## flii Protein flightless-1 homolog, Danio rerio

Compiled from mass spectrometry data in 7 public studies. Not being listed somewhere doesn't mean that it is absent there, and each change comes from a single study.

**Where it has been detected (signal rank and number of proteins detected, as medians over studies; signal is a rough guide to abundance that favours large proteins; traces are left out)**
retina  rank 480 of 1300 (1 study)
PAC2 cells  rank 1200 of 6400 (1 study)
ventricle  rank 1300 of 5000 (1 study)
atrium  rank 1500 of 5300 (1 study)
sperm  rank 1500 of 4700 (1 study)
embryo  rank 2500 of 7700 (1 study)
liver  rank 2900 of 5200 (1 study)
larval trunk  rank 3200 of 5700 (1 study)